Title: Triticum aestivum LOC123092521 GST N-terminal domain-containing protein

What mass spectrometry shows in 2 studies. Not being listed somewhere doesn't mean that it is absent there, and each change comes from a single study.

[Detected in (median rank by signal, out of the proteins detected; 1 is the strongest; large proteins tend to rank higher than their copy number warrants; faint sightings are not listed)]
  leaf — no. 430 of 4100 (1 study)
  root — no. 1900 of 6100 (1 study)

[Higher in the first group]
  drought (20% PEG-6000, 8 days) vs control, in leaves of hydroponically grown wheat seedlings (cultivar Leningradskaya 6): 1.3x (n=3)